Emiliania huxleyi PEPCK_1, phosphoenolpyruvate carboxykinase (ATP) [R1EG52]

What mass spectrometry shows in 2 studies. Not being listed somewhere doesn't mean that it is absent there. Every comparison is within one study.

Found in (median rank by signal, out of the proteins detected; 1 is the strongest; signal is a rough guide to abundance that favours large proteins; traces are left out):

• cultured cells | rank 1000 of 2900 (2 studies, 400 to 1600)

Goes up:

• 100 nM HHQ vs DMSO control — Emiliania huxleyi cultures — 7.8x (n=4)
• 100 ng/ml HHQ vs DMSO vehicle control — axenic Emiliania huxleyi CCMP2090 cultures — 8.6x (n=4)